Tlcd2 – TLC domain-containing protein 2, Mus musculus

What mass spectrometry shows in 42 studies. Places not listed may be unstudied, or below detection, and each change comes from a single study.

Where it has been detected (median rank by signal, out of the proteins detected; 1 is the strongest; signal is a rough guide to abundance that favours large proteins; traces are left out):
  hepatocytes: rank 3400 of 7100 (2 studies, 3200 to 3500)
  liver: rank 3400 of 5800 (26 studies, middle half 2500 to 3800)
  lung fibroblasts: rank 4100 of 7100 (1 study)
  visceral adipose tissue: rank 5000 of 8700 (1 study)
  subcutaneous adipose tissue: rank 5200 of 8700 (1 study)

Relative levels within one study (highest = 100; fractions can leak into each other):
  liver 100, kidney 18, brain 10

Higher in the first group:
  wild-type C. rodentium-attached cells (6 dpi) vs uninfected [EpCAM+ colonic epithelial cells sorted from distal colon of C57BL/6 mice]: 2× (n=3)
  CRM12 C. rodentium-attached cells (6 dpi) vs uninfected [EpCAM+ colonic epithelial cells sorted from distal colon of C57BL/6 mice]: 2.3× (n=3)
  Foxn1 overexpression vs GFP control, both in normoxia [cultured mouse keratinocytes co-cultured with dermal fibroblasts]: 2.2×
  Foxn1 overexpression vs GFP control, both in hypoxia [cultured mouse keratinocytes co-cultured with dermal fibroblasts]: 3.3×
  Slc6a6 (TauT) knockout vs wild type [Lin-negative leukemia stem cells sorted from spleens of leukemic mice]: 1.5× (n=5)
  NPLC0393 vs no NPLC0393, both with CCl4 [liver of male C57BL/6 mice]: 1.3× (n=3)
  4 weeks vs 1 week of age [liver of C57BL/6J mice]: 3.1× (n=10)
  high-fat diet vs low-fat diet [liver of mice]: 2.9× (n=5)
  450 mOsm/l medium vs 350 mOsm/l control, both at 37 °C [quiescent primary lung fibroblasts from mice, grown to confluence in culture]: 1.3× (n=2)
  cold (5 °C) vs thermoneutral (30 °C), 3 weeks [subcutaneous white adipose tissue of male C57BL/6J mice]: 5.4× (n=5)

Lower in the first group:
  Myc knockout vs control [splenic follicular B cells from mice, sorted and activated in culture with anti-IgM and IL-4 for 24 h]: quantified only in Control (n=3)
  Compound 27 Elovl1 inhibitor (7 days) vs vehicle [membrane fraction of bone marrow cells from INR leukemic mice co-cultured with bone marrow endothelial cells]: 2.6× (n=3)
  2% cholesterol vs none, both Coasy ASO on CDAHFD [liver of mice]: 1.6× (n=6)
  CCl4 vs olive oil control [liver of male C57BL/6 mice]: 2.1× (n=3)
  hepatocyte Tsc1 knockout with RagA GTP vs wild type [livers of adult female mice after 24 h fasting]: 1.5× (n=4)
  advanced NASH (fibrotic) vs normal [liver of mice]: 2.8× (n=8)
  hepatocyte-specific Atg7 knockout vs control [cytoplasmic fraction of livers from 3-month-old C57BL/6 mice]: 2.4×
  high-fat diet vs normal chow diet [liver of mice]: 2× (n=8)
  imiquimod with vehicle gel vs vehicle gel only [back skin of adult mice]: 2.3× (n=6)

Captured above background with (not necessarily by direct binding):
  BMAL1 pull-down vs IgG control, with benzonase [benzonase-treated chromatin immunoprecipitates from formaldehyde-crosslinked liver of C57BL/6N mice]: quantified only in BMAL1 (n=4)

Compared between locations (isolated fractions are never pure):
  kidney vs liver, ZT7 [Mus musculus nuclear extract]: quantified only in Liver ZT7 (n=3)
  kidney vs liver, ZT10 [Mus musculus nuclear extract]: quantified only in Liver ZT10 (n=3)
  liver vs brain [Mus musculus]: 9.8× higher (n=2)
  lung vs liver, ZT7 [Mus musculus nuclear extract]: quantified only in Liver ZT7 (n=3)